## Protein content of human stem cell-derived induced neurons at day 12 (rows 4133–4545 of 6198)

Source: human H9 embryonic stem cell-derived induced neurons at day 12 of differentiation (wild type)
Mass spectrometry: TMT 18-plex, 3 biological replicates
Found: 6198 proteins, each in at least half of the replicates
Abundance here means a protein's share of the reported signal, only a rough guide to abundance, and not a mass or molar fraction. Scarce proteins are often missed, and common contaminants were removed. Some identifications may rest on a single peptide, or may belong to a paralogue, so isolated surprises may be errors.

Serpin B9 (SERPINB9): 32 ppm; Tripartite motif-containing protein 26 (TRIM26): 32 ppm; Histone H1.0 (H1-0): 32 ppm; Transmembrane protein 106B (TMEM106B): 32 ppm; Eukaryotic translation initiation factor 2 subunit 3 (EIF2S3): 32 ppm; Protein TMED8 (TMED8): 32 ppm; Conserved oligomeric Golgi complex subunit 5 (COG5): 32 ppm; Fidgetin (FIGN): 32 ppm; Glutamyl-tRNA(Gln) amidotransferase subunit A, mitochondrial (QRSL1): 32 ppm; Protein phosphatase inhibitor 2 (PPP1R2): 32 ppm; WAS/WASL-interacting protein family member 2 (WIPF2): 32 ppm; Kazrin (KAZN): 32 ppm; Insulin gene enhancer protein ISL-1 (ISL1): 32 ppm; Phosphatidylinositol-3-phosphate phosphatase MTMR7 (MTMR7): 32 ppm; TIP41-like protein (TIPRL): 32 ppm; Coiled-coil domain-containing protein 91 (CCDC91): 31 ppm; tRNA (guanine(27)-N(2))-dimethyltransferase (TRMT1L): 31 ppm; Serine/arginine repetitive matrix protein 3 (SRRM3): 31 ppm; Ragulator complex protein LAMTOR1 (LAMTOR1): 31 ppm; mRNA turnover protein 4 homolog (MRTO4): 31 ppm; Probable ATP-dependent RNA helicase DDX28 (DDX28): 31 ppm; Thioredoxin reductase-like selenoprotein T (SELENOT): 31 ppm; Short transient receptor potential channel 4-associated protein (TRPC4AP): 31 ppm.
Rab11 family-interacting protein 2 (RAB11FIP2): 31 ppm; Stromal membrane-associated protein 1 (SMAP1): 31 ppm; Transmembrane 9 superfamily member 4 (TM9SF4): 31 ppm; GPI-anchor transamidase component PIGT (PIGT): 31 ppm; Vesicle transport protein GOT1B (GOLT1B): 31 ppm; DNA topoisomerase 2-alpha (TOP2A): 31 ppm; Bifunctional heparan sulfate N-deacetylase/N-sulfotransferase 1 (NDST1): 31 ppm; E3 SUMO-protein ligase ZBED1 (ZBED1): 31 ppm; Zinc finger BED domain-containing protein 4 (ZBED4): 31 ppm; DNA polymerase delta subunit 2 (POLD2): 31 ppm; TNF receptor-associated factor 2 (TRAF2): 31 ppm; TBC1 domain family member 23 (TBC1D23): 31 ppm; Ubiquitin carboxyl-terminal hydrolase 33 (USP33): 31 ppm; Protein HIRA (HIRA): 31 ppm; Disco-interacting protein 2 homolog A (DIP2A): 31 ppm; Charged multivesicular body protein 2a (CHMP2A): 31 ppm; Late secretory pathway protein AVL9 homolog (AVL9): 31 ppm; cGMP-dependent protein kinase 2 (PRKG2): 31 ppm; ADP-ribosylation factor-like protein 8A (ARL8A): 31 ppm; Cell division control protein 45 homolog (CDC45): 31 ppm; Ras-related protein R-Ras2 (RRAS2): 31 ppm; Plastin-1 (PLS1): 31 ppm; Liprin-beta-1 (PPFIBP1): 31 ppm.
Pre-mRNA-splicing factor CWC22 homolog (CWC22): 31 ppm; U8 snoRNA-decapping enzyme (NUDT16): 31 ppm; Ran-binding protein 6 (RANBP6): 31 ppm; Pyridoxal phosphate homeostasis protein (PLPBP): 31 ppm; Serine/threonine-protein kinase Nek4 (NEK4): 31 ppm; J3KN66_HUMAN Torsin-1A-interacting protein 1 (TOR1AIP1): 31 ppm; Cyclin-dependent kinase 5 (CDK5): 31 ppm; PR domain zinc finger protein 2 (PRDM2): 31 ppm; Zinc finger protein 148 (ZNF148): 31 ppm; Phosphoribosyltransferase domain-containing protein 1 (PRTFDC1): 31 ppm; Dual specificity mitogen-activated protein kinase kinase 7 (MAP2K7): 31 ppm; Small ribosomal subunit protein bS16m (MRPS16): 31 ppm; Actin-related protein 8 (ACTR8): 31 ppm; Protein PALS1 (PALS1): 31 ppm; Integrin alpha-9 (ITGA9): 31 ppm; H/ACA ribonucleoprotein complex non-core subunit NAF1 (NAF1): 31 ppm; Actin-binding protein WASF1 (WASF1): 31 ppm; Podocalyxin-like protein 2 (PODXL2): 31 ppm; Dehydrogenase/reductase SDR family member 7B (DHRS7B): 31 ppm; Cyclin-dependent kinase 9 (CDK9): 31 ppm; Sorting nexin-33 (SNX33): 31 ppm; Chaperone Ric-8B (RIC8B): 31 ppm; Steryl-sulfatase (STS): 30 ppm.
Protein YIPF6 (YIPF6): 30 ppm; Histone chaperone ASF1A (ASF1A): 30 ppm; Ephrin type-B receptor 3 (EPHB3): 30 ppm; Lipid scramblase CLPTM1L (CLPTM1L): 30 ppm; RUN and FYVE domain-containing protein 1 (RUFY1): 30 ppm; Alpha-galactosidase A (GLA): 30 ppm; Cleavage stimulation factor subunit 1 (CSTF1): 30 ppm; Activating signal cointegrator 1 complex subunit 2 (ASCC2): 30 ppm; Oxysterol-binding protein-related protein 5 (OSBPL5): 30 ppm; Signal peptidase complex subunit 3 (SPCS3): 30 ppm; Large ribosomal subunit protein eL24 (RPL24): 30 ppm; Ubiquitin-like protein 4A (UBL4A): 30 ppm; Pleckstrin homology domain-containing family O member 2 (PLEKHO2): 30 ppm; Syntaxin-binding protein 5 (STXBP5): 30 ppm; Leucine-rich repeat and calponin homology domain-containing protein 4 (LRCH4): 30 ppm; T-box transcription factor TBX18 (TBX18): 30 ppm; Pre-mRNA-splicing factor 38B (PRPF38B): 30 ppm; Zinc finger and SCAN domain-containing protein 18 (ZSCAN18): 30 ppm; Geranylgeranyl transferase type-2 subunit beta (RABGGTB): 30 ppm; 1-acyl-sn-glycerol-3-phosphate acyltransferase gamma (AGPAT3): 30 ppm; Amyloid beta precursor protein binding family B member 1 (APBB1): 30 ppm; Probable ATP-dependent RNA helicase DDX41 (DDX41): 30 ppm; Apoptotic protease-activating factor 1 (APAF1): 30 ppm.
Semaphorin-5B (SEMA5B): 30 ppm; Kelch domain-containing protein 4 (KLHDC4): 30 ppm; Muskelin (MKLN1): 30 ppm; E3 ubiquitin-protein ligase ARIH1 (ARIH1): 30 ppm; Serine/Arginine-related protein 53 (RSRC1): 30 ppm; Glutathione S-transferase Mu 1 (GSTM1): 30 ppm; Zinc-regulated GTPase metalloprotein activator 1A (ZNG1A): 30 ppm; Protein FAM8A1 (FAM8A1): 30 ppm; Voltage-dependent T-type calcium channel subunit alpha-1H (CACNA1H): 30 ppm; Histone-lysine N-methyltransferase, H3 lysine-36 specific (NSD1): 30 ppm; Ribonuclease H2 subunit B (RNASEH2B): 30 ppm; E3 ubiquitin-protein ligase RING1 (RING1): 30 ppm; Activin receptor type-2A (ACVR2A): 30 ppm; Protein numb homolog (NUMB): 30 ppm; Disintegrin and metalloproteinase domain-containing protein 9 (ADAM9): 30 ppm; Protein OSCP1 (OSCP1): 30 ppm; Palmitoyltransferase ZDHHC5 (ZDHHC5): 30 ppm; Arf-GAP with dual PH domain-containing protein 1 (ADAP1): 30 ppm; NADH dehydrogenase [ubiquinone] 1 alpha subcomplex subunit 2 (NDUFA2): 30 ppm; G protein-coupled receptor kinase 3 (GRK3): 30 ppm; Protein NipSnap homolog 1 (NIPSNAP1): 30 ppm; Clavesin-1 (CLVS1): 30 ppm; CREB-regulated transcription coactivator 1 (CRTC1): 30 ppm.
Engulfment and cell motility protein 2 (ELMO2): 30 ppm; D-aminoacyl-tRNA deacylase 2 (DTD2): 30 ppm; Polyphosphoinositide phosphatase (FIG4): 30 ppm; Ras-related protein Rab-5A (RAB5A): 30 ppm; Ras-related protein Rab-33A (RAB33A): 30 ppm; Calcium uptake protein 1, mitochondrial (MICU1): 30 ppm; Serine hydrolase RBBP9 (RBBP9): 30 ppm; Ras-related protein Rab-39A (RAB39A): 29 ppm; Syntaphilin (SNPH): 29 ppm; Integral membrane protein 2B (ITM2B): 29 ppm; Membrane-bound acylglycerophosphatidylinositol O-acyltransferase MBOAT7 (MBOAT7): 29 ppm; Inhibitor of growth protein 3 (ING3): 29 ppm; SPATS2-like protein (SPATS2L): 29 ppm; HAUS augmin-like complex subunit 3 (HAUS3): 29 ppm; Serum paraoxonase/arylesterase 2 (PON2): 29 ppm; Ras-related protein Rap-2c (RAP2C): 29 ppm; Protein PET100 homolog, mitochondrial (PET100): 29 ppm; Mitochondrial import inner membrane translocase subunit Tim10 (TIMM10): 29 ppm; FLYWCH family member 2 (FLYWCH2): 29 ppm; Ribosomal oxygenase 1 (RIOX1): 29 ppm; Transcription factor E2-alpha (TCF3): 29 ppm; Folylpolyglutamate synthase, mitochondrial (FPGS): 29 ppm; Cdc42-interacting protein 4 (TRIP10): 29 ppm.
Tetratricopeptide repeat protein 13 (TTC13): 29 ppm; Myoferlin (MYOF): 29 ppm; WD repeat-containing protein 7 (WDR7): 29 ppm; Golgi membrane protein 1 (GOLM1): 29 ppm; Transcription termination factor 2 (TTF2): 29 ppm; Neuralized-like protein 4 (NEURL4): 29 ppm; Cyclin-T1 (CCNT1): 29 ppm; Small ribosomal subunit protein eS28 (RPS28): 29 ppm; H(+)/Cl(-) exchange transporter 7 (CLCN7): 29 ppm; E3 ubiquitin-protein ligase NEDD4 (NEDD4): 29 ppm; Methylmalonic aciduria type A protein, mitochondrial (MMAA): 29 ppm; Guanine nucleotide-binding protein G(z) subunit alpha (GNAZ): 29 ppm; AP-1 complex subunit sigma-2 (AP1S2): 29 ppm; Polycomb protein SUZ12 (SUZ12): 29 ppm; TSC22 domain family protein 4 (TSC22D4): 29 ppm; Protein PRR14L (PRR14L): 29 ppm; MAM domain-containing glycosylphosphatidylinositol anchor protein 1 (MDGA1): 29 ppm; Large ribosomal subunit protein mL46 (MRPL46): 29 ppm; Malonyl-CoA-acyl carrier protein transacylase, mitochondrial (MCAT): 29 ppm; Dipeptidyl peptidase 1 (CTSC): 29 ppm; Serine/threonine-protein phosphatase 2A 55 kDa regulatory subunit B delta isoform (PPP2R2D): 29 ppm; Large ribosomal subunit protein mL43 (MRPL43): 29 ppm; Guanine nucleotide-binding protein-like 3-like protein (GNL3L): 29 ppm.
Diacylglycerol kinase zeta (DGKZ): 29 ppm; Regulating synaptic membrane exocytosis protein 2 (RIMS2): 29 ppm; Centrosomal protein of 131 kDa (CEP131): 29 ppm; Transforming acidic coiled-coil-containing protein 3 (TACC3): 29 ppm; Lysosomal protective protein (CTSA): 29 ppm; Serine/threonine-protein kinase RIO1 (RIOK1): 29 ppm; Signal peptidase complex subunit 1 (SPCS1): 29 ppm; Serine/threonine-protein kinase 10 (STK10): 29 ppm; Tumor protein D54 (TPD52L2): 29 ppm; Protein O-mannosyl-transferase TMTC3 (TMTC3): 28 ppm; DNA replication complex GINS protein PSF1 (GINS1): 28 ppm; Leukocyte elastase inhibitor (SERPINB1): 28 ppm; Bisphosphoglycerate mutase (BPGM): 28 ppm; Vacuolar protein sorting-associated protein 52 homolog (VPS52): 28 ppm; Sideroflexin-2 (SFXN2): 28 ppm; Saccharopine dehydrogenase-like oxidoreductase (SCCPDH): 28 ppm; WD repeat-containing protein 20 (WDR20): 28 ppm; Annexin A1 (ANXA1): 28 ppm; Snurportin-1 (SNUPN): 28 ppm; Phospholipase DDHD1 (DDHD1): 28 ppm; RNA-binding protein NOB1 (NOB1): 28 ppm; Argininosuccinate lyase (ASL): 28 ppm; Protocadherin-17 (PCDH17): 28 ppm.
Septin-5 (SEPTIN5): 28 ppm; Dynein light chain 1, cytoplasmic (DYNLL1): 28 ppm; EF-hand domain-containing protein D2 (EFHD2): 28 ppm; Probable tRNA(His) guanylyltransferase (THG1L): 28 ppm; Olfactory receptor 1M1 (OR1M1): 28 ppm; 5'-AMP-activated protein kinase subunit gamma-1 (PRKAG1): 28 ppm; Serine/threonine-protein kinase RIO3 (RIOK3): 28 ppm; Bifunctional epoxide hydrolase 2 (EPHX2): 28 ppm; DnaJ homolog subfamily C member 16 (DNAJC16): 28 ppm; FAD synthase (FLAD1): 28 ppm; Soluble calcium-activated nucleotidase 1 (CANT1): 28 ppm; UV excision repair protein RAD23 homolog A (RAD23A): 28 ppm; Mitogen-activated protein kinase 7 (MAPK7): 28 ppm; Spartin (SPART): 28 ppm; DNA topoisomerase 3-beta-1 (TOP3B): 28 ppm; Ubiquitin thioesterase OTUB1 (OTUB1): 28 ppm; Methylglutaconyl-CoA hydratase, mitochondrial (AUH): 28 ppm; Peptidyl-prolyl cis-trans isomerase FKBP14 (FKBP14): 28 ppm; Trinucleotide repeat-containing gene 6C protein (TNRC6C): 28 ppm; Telomere length regulation protein TEL2 homolog (TELO2): 28 ppm; Ubiquitin-fold modifier-conjugating enzyme 1 (UFC1): 28 ppm; Atypical kinase COQ8A, mitochondrial (COQ8A): 28 ppm; Tyrosine--tRNA ligase, mitochondrial (YARS2): 28 ppm.
Protein AATF (AATF): 28 ppm; Endoplasmic reticulum mannosyl-oligosaccharide 1,2-alpha-mannosidase (MAN1B1): 28 ppm; Dual specificity protein kinase CLK1 (CLK1): 28 ppm; Nicotinate phosphoribosyltransferase (NAPRT): 28 ppm; Poly(ADP-ribose) glycohydrolase (PARG): 28 ppm; Chromatin-remodeling ATPase INO80 (INO80): 28 ppm; Tensin-1 (TNS1): 28 ppm; HMG box transcription factor BBX (BBX): 28 ppm; COP9 signalosome complex subunit 8 (COPS8): 28 ppm; Tumor protein p53-inducible protein 11 (TP53I11): 28 ppm; Transcription factor COE2 (EBF2): 28 ppm; Zinc finger protein 385D (ZNF385D): 28 ppm; High mobility group nucleosome-binding domain-containing protein 3 (HMGN3): 28 ppm; Cleavage and polyadenylation specificity factor subunit 7 (CPSF7): 28 ppm; Desmin (DES): 28 ppm; Rab5 GDP/GTP exchange factor (RABGEF1): 28 ppm; ADP-ribose glycohydrolase OARD1 (OARD1): 28 ppm; UPF0606 protein KIAA1549 (KIAA1549): 28 ppm; Cytoplasmic dynein 1 intermediate chain 1 (DYNC1I1): 28 ppm; Actin-related protein 2/3 complex subunit 5 (ARPC5): 28 ppm; Protein diaphanous homolog 2 (DIAPH2): 27 ppm; Rho guanine nucleotide exchange factor 10-like protein (ARHGEF10L): 27 ppm; Protein PAXX (PAXX): 27 ppm.
Testis-expressed protein 264 (TEX264): 27 ppm; Metal-response element-binding transcription factor 2 (MTF2): 27 ppm; Protein NEDD1 (NEDD1): 27 ppm; Glutamine synthetase (GLUL): 27 ppm; CDK5 regulatory subunit-associated protein 3 (CDK5RAP3): 27 ppm; Angiopoietin-related protein 2 (ANGPTL2): 27 ppm; CTD small phosphatase-like protein 2 (CTDSPL2): 27 ppm; Mitochondrial transcription rescue factor 1 (MTRES1): 27 ppm; Cocaine esterase (CES2): 27 ppm; Histone acetyltransferase KAT8 (KAT8): 27 ppm; ADP-ribosylation factor 5 (ARF5): 27 ppm; RNA-binding protein MEX3D (MEX3D): 27 ppm; G-patch domain and KOW motifs-containing protein (GPKOW): 27 ppm; Large ribosomal subunit protein uL29 (RPL35): 27 ppm; Carbonic anhydrase 4 (CA4): 27 ppm; Ubiquitin-like protein 7 (UBL7): 27 ppm; Neurocalcin-delta (NCALD): 27 ppm; 2-5A-dependent ribonuclease (RNASEL): 27 ppm; Protein kintoun (DNAAF2): 27 ppm; CBP80/20-dependent translation initiation factor (CTIF): 27 ppm; Battenin (CLN3): 27 ppm; Echinoderm microtubule-associated protein-like 2 (EML2): 27 ppm; RANBP2-like and GRIP domain-containing protein 5/6 (RGPD5): 27 ppm.
Leucine-rich repeat and WD repeat-containing protein 1 (LRWD1): 27 ppm; Seizure 6-like protein 2 (SEZ6L2): 27 ppm; Pseudouridine-5'-phosphatase (PUDP): 27 ppm; Insulin receptor (INSR): 27 ppm; Sushi domain-containing protein 2 (SUSD2): 27 ppm; Ubiquinone biosynthesis monooxygenase COQ6, mitochondrial (COQ6): 27 ppm; Integrator complex subunit 10 (INTS10): 27 ppm; Mitochondrial ornithine transporter 1 (SLC25A15): 27 ppm; AT-rich interactive domain-containing protein 4A (ARID4A): 27 ppm; Mitogen-activated protein kinase kinase kinase 1 (MAP3K1): 27 ppm; Small ribosomal subunit protein uS12 (RPS23): 27 ppm; E3 ubiquitin/ISG15 ligase TRIM25 (TRIM25): 27 ppm; 5-aminolevulinate synthase, non-specific, mitochondrial (ALAS1): 27 ppm; REST corepressor 1 (RCOR1): 27 ppm; Atlastin-3 (ATL3): 27 ppm; Large ribosomal subunit protein uL6 (RPL9): 27 ppm; Protein NDRG2 (NDRG2): 27 ppm; Methionine aminopeptidase 1 (METAP1): 26 ppm; Intraflagellar transport protein 172 homolog (IFT172): 26 ppm; Phospholipid transfer protein C2CD2L (C2CD2L): 26 ppm; Glutamate receptor-interacting protein 1 (GRIP1): 26 ppm; Proline-rich protein 3 (PRR3): 26 ppm; Small ribosomal subunit protein mS29 (DAP3): 26 ppm.
NAD(P)H-hydrate epimerase (NAXE): 26 ppm; Nondiscriminating glutamyl-tRNA synthetase EARS2, mitochondrial (EARS2): 26 ppm; Peptidyl-tRNA hydrolase 2, mitochondrial (PTRH2): 26 ppm; CWF19-like protein 2 (CWF19L2): 26 ppm; Probable phospholipid-transporting ATPase IIA (ATP9A): 26 ppm; NPC1-like intracellular cholesterol transporter 1 (NPC1L1): 26 ppm; Vacuolar-sorting protein SNF8 (SNF8): 26 ppm; Galactocerebrosidase (GALC): 26 ppm; GPI ethanolamine phosphate transferase 2, catalytic subunit (PIGG): 26 ppm; Capping protein, Arp2/3 and myosin-I linker protein 3 (CARMIL3): 26 ppm; Torsin-1B (TOR1B): 26 ppm; Regulating synaptic membrane exocytosis protein 1 (RIMS1): 26 ppm; Stonin-2 (STON2): 26 ppm; F5H1R7_HUMAN Protein FLJ22184 (FLJ22184): 26 ppm; Transcription initiation factor IIA subunit 2 (GTF2A2): 26 ppm; MAP kinase-activated protein kinase 5 (MAPKAPK5): 26 ppm; Coiled-coil domain-containing protein 85C (CCDC85C): 26 ppm; Prolyl 4-hydroxylase subunit alpha-2 (P4HA2): 26 ppm; Bcl-2-like protein 13 (BCL2L13): 26 ppm; Histone acetyltransferase type B catalytic subunit (HAT1): 26 ppm; Nucleoporin NUP42 (NUP42): 26 ppm; von Willebrand factor A domain-containing protein 1 (VWA1): 26 ppm; Inositol polyphosphate 5-phosphatase K (INPP5K): 26 ppm.
Trafficking protein particle complex subunit 4 (TRAPPC4): 26 ppm; WD repeat-containing protein 46 (WDR46): 26 ppm; Leucine-rich repeat and immunoglobulin-like domain-containing nogo receptor-interacting protein 1 (LINGO1): 26 ppm; Type II inositol 1,4,5-trisphosphate 5-phosphatase (INPP5B): 26 ppm; Protein unc-13 homolog A (UNC13A): 26 ppm; Bifunctional polynucleotide phosphatase/kinase (PNKP): 26 ppm; Uncharacterized protein C11orf96 (C11orf96): 26 ppm; Arpin (ARPIN): 26 ppm; Programmed cell death protein 4 (PDCD4): 26 ppm; Chitobiosyldiphosphodolichol beta-mannosyltransferase (ALG1): 26 ppm; Fibroblast growth factor 12 (FGF12): 26 ppm; BBSome complex member BBS2 (BBS2): 26 ppm; UL16-binding protein 3 (ULBP3): 26 ppm; Hyccin (HYCC1): 26 ppm; Methylcrotonoyl-CoA carboxylase subunit alpha, mitochondrial (MCCC1): 26 ppm; Eukaryotic translation initiation factor 4E-binding protein 2 (EIF4EBP2): 26 ppm; HLA class I histocompatibility antigen, A alpha chain (HLA-A): 26 ppm; Ubiquitin-like protein ATG12 (ATG12): 26 ppm; COP9 signalosome complex subunit 1 (GPS1): 26 ppm; TBC1 domain family member 22A (TBC1D22A): 26 ppm; Alpha-globin transcription factor CP2 (TFCP2): 26 ppm; GPI ethanolamine phosphate transferase 3, catalytic subunit (PIGO): 26 ppm; Sentrin-specific protease 6 (SENP6): 26 ppm.
Receptor-type tyrosine-protein phosphatase zeta (PTPRZ1): 26 ppm; Lys-63-specific deubiquitinase BRCC36 (BRCC3): 26 ppm; Phosphatidylinositol-3,5-bisphosphate 3-phosphatase MTMR14 (MTMR14): 26 ppm; Semaphorin-3C (SEMA3C): 26 ppm; Segment polarity protein dishevelled homolog DVL-2 (DVL2): 26 ppm; ATP-dependent Clp protease proteolytic subunit, mitochondrial (CLPP): 26 ppm; ATP synthase peripheral stalk subunit F6, mitochondrial (ATP5PF): 26 ppm; Probable ATP-dependent RNA helicase DHX37 (DHX37): 26 ppm; Ral guanine nucleotide dissociation stimulator (RALGDS): 26 ppm; Serine/threonine-protein kinase Chk2 (CHEK2): 26 ppm; E3 ubiquitin-protein ligase XIAP (XIAP): 26 ppm; T-complex protein 11-like protein 1 (TCP11L1): 26 ppm; Gamma-tubulin complex component 6 (TUBGCP6): 26 ppm; Serine/threonine-protein phosphatase 6 regulatory ankyrin repeat subunit B (ANKRD44): 26 ppm; Ras-related protein Rab-30 (RAB30): 26 ppm; Syntaxin-binding protein 4 (STXBP4): 26 ppm; Protein-lysine N-methyltransferase SMYD4 (SMYD4): 26 ppm; Diphosphoinositol polyphosphate phosphohydrolase 3-alpha (NUDT10): 26 ppm; B7Z5C3_HUMAN 6-phosphofructo-2-kinase/fructose-2,6-bisphosphatase 4 (PFKFB4): 25 ppm; Zinc finger protein 281 (ZNF281): 25 ppm; PH and SEC7 domain-containing protein 1 (PSD): 25 ppm; Nucleolar complex protein 3 homolog (NOC3L): 25 ppm; U3 small nucleolar RNA-associated protein 25 homolog (UTP25): 25 ppm.
ADP-ribose glycohydrolase MACROD1 (MACROD1): 25 ppm; Axonemal dynein light intermediate polypeptide 1 (DNALI1): 25 ppm; Translation initiation factor IF-2, mitochondrial (MTIF2): 25 ppm; D-glutamate cyclase, mitochondrial (DGLUCY): 25 ppm; Glomulin (GLMN): 25 ppm; Bifunctional 3'-phosphoadenosine 5'-phosphosulfate synthase 2 (PAPSS2): 25 ppm; Transmembrane protein 214 (TMEM214): 25 ppm; Protocadherin-8 (PCDH8): 25 ppm; ADP-ribosylation factor GTPase-activating protein 3 (ARFGAP3): 25 ppm; Large ribosomal subunit protein bL9m (MRPL9): 25 ppm; RecQ-like DNA helicase BLM (BLM): 25 ppm; Malonyl-CoA decarboxylase, mitochondrial (MLYCD): 25 ppm; F-BAR domain only protein 2 (FCHO2): 25 ppm; Ubiquitin carboxyl-terminal hydrolase CYLD (CYLD): 25 ppm; Integrator complex subunit 8 (INTS8): 25 ppm; ADP-ribosylation factor-like protein 6 (ARL6): 25 ppm; Laminin subunit alpha-1 (LAMA1): 25 ppm; N-alpha-acetyltransferase 16, NatA auxiliary subunit (NAA16): 25 ppm; SH3 domain-binding protein 4 (SH3BP4): 25 ppm; Unconventional myosin-X (MYO10): 25 ppm; F-box/LRR-repeat protein 16 (FBXL16): 25 ppm; Melanotransferrin (MELTF): 25 ppm; Neudesin (NENF): 25 ppm.
Lysophospholipase D GDPD1 (GDPD1): 25 ppm; BMP-2-inducible protein kinase (BMP2K): 25 ppm; Borealin (CDCA8): 25 ppm; Prospero homeobox protein 1 (PROX1): 25 ppm; Mitochondrial coenzyme A diphosphatase NUDT8 (NUDT8): 25 ppm; Kinesin-like protein KIF20B (KIF20B): 25 ppm; Segment polarity protein dishevelled homolog DVL-1 (DVL1): 25 ppm; NAD-dependent protein deacetylase sirtuin-2 (SIRT2): 25 ppm; Solute carrier family 35 member E1 (SLC35E1): 25 ppm; rRNA N(6)-adenosine-methyltransferase METTL5 (METTL5): 25 ppm; Holocytochrome c-type synthase (HCCS): 25 ppm; IQ motif and SEC7 domain-containing protein 3 (IQSEC3): 25 ppm; Syndecan-3 (SDC3): 25 ppm; tRNA 2'-phosphotransferase 1 (TRPT1): 25 ppm; Epiplakin (EPPK1): 25 ppm; NEDD8-conjugating enzyme Ubc12 (UBE2M): 25 ppm; 7SK snRNA methylphosphate capping enzyme (MEPCE): 25 ppm; Eukaryotic translation initiation factor 6 (EIF6): 25 ppm; Cytochrome c1, heme protein, mitochondrial (CYC1): 25 ppm; Trimethylguanosine synthase (TGS1): 25 ppm; Serine/threonine-protein kinase SIK3 (SIK3): 25 ppm; Lariat debranching enzyme (DBR1): 25 ppm; Misshapen-like kinase 1 (MINK1): 25 ppm.
Alsin (ALS2): 25 ppm; Nuclear receptor-binding protein 2 (NRBP2): 25 ppm; Aspartate--tRNA ligase, mitochondrial (DARS2): 25 ppm; BRCA1-associated protein (BRAP): 25 ppm; Amyloid-beta A4 precursor protein-binding family A member 1 (APBA1): 25 ppm; Pre-mRNA-processing factor 40 homolog B (PRPF40B): 25 ppm; Large ribosomal subunit protein uL16m (MRPL16): 24 ppm; Cyclin-T2 (CCNT2): 24 ppm; Ribosomal RNA-processing protein 8 (RRP8): 24 ppm; Mesoderm induction early response protein 1 (MIER1): 24 ppm; MORF4 family-associated protein 1 (MRFAP1): 24 ppm; AN1-type zinc finger protein 5 (ZFAND5): 24 ppm; Oxaloacetate tautomerase FAHD2A, mitochondrial (FAHD2A): 24 ppm; Phosducin-like protein 3 (PDCL3): 24 ppm; CLK4-associating serine/arginine rich protein (CLASRP): 24 ppm; ADP-ribosylation factor-like protein 5B (ARL5B): 24 ppm; Autophagy protein 5 (ATG5): 24 ppm; DNA mismatch repair protein Msh3 (MSH3): 24 ppm; Bromodomain and WD repeat-containing protein 1 (BRWD1): 24 ppm; Serine/threonine-protein kinase Nek1 (NEK1): 24 ppm; Serine/threonine-protein kinase SIK2 (SIK2): 24 ppm; BSD domain-containing protein 1 (BSDC1): 24 ppm.